Inositol monophosphatase 1 (IMPA1), Sus scrofa [O77591]

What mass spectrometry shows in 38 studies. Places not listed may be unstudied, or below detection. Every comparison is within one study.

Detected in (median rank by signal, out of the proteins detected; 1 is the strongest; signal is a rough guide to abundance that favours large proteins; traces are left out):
- fermented sausage (Sus scrofa with Lactococcus lactis): #140 of 1900 (1 study)
- sperm: #150 of 1500 (2 studies, 140 to 160)
- pituitary gland: #370 of 6400 (1 study)
- sperm: #220 of 1700 (1 study)
- left ventricle: #490 of 5000 (1 study)
- liver: #630 of 5600 (1 study)
- longissimus dorsi muscle: #620 of 5100 (1 study)
- right atrium: #640 of 5200 (1 study)
- left atrium: #660 of 5200 (1 study)
- right ventricle: #650 of 5000 (1 study)
- pancreatic ductal organoids: #860 of 8300 (1 study)
- lung: #660 of 4600 (1 study)
- pancreas: #790 of 6500 (2 studies, 730 to 850)
- cerebral cortex: #660 of 4600 (1 study)
- caudate nucleus: #780 of 5100 (1 study)
- lung: #890 of 4200 (2 studies, 860 to 910)
- stomach fundus: #700 of 2400 (1 study)
- IPEC-J2 cells: #660 of 2000 (1 study)
- heart left ventricle: #720 of 2400 (2 studies, 620 to 830)
- IPEC-J2 cells (Sus scrofa with Salmonella enterica): #680 of 2100 (1 study)
- ileum: #870 of 3300 (1 study)
- stomach pylorus: #840 of 3000 (1 study)
- adenohypophysis: #840 of 2600 (1 study)
- heart: #750 of 2000 (2 studies, 740 to 750)
- skeletal muscle: #480 of 780 (1 study)
- skeletal muscle: #880 of 2600 (2 studies, 550 to 1200)
- peripheral blood mononuclear cells: #940 of 2800 (1 study)
- heart: #730 of 1400 (1 study)
- lung lower lobe: #1100 of 3200 (1 study)
- lung upper lobe: #1200 of 2900 (1 study)
- duodenum: #1300 of 3500 (1 study)
- airway leukocytes: #1100 of 2400 (1 study)
- anterior pituitary cells: #1800 of 6400 (1 study)
- kidney: #1300 of 3300 (1 study)
- proximal colon: #1400 of 3500 (1 study)
- skeletal muscle (upper arm): #1000 of 1600 (1 study)
- artery: #1200 of 2100 (1 study)
- cecum: #1600 of 3500 (1 study)
- endometrium: #2200 of 5100 (1 study)
- muscle satellite cells: #1800 of 2700 (1 study)
- jejunum: #2100 of 3500 (1 study)
- granulosa cells: #2600 of 4300 (1 study)

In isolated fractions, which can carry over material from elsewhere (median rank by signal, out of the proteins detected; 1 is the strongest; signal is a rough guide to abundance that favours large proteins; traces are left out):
- seminal plasma, extracellular vesicles: #320 of 1700 (2 studies, 280 to 370)
- kidney, cytosol: #470 of 1600 (1 study)

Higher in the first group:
- blood plasma of female Yorkshire pigs depleted of abundant proteins, 36 h into the experiment; abdominal sepsis with early APRV vs sham laparotomy: 2.5x (n=4)

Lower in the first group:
- skeletal muscle (tibialis cranialis) of 3.5-month-old pigs; Duchenne muscular dystrophy model (DMD exon 52 deletion) vs wild type: 2.1x (n=3)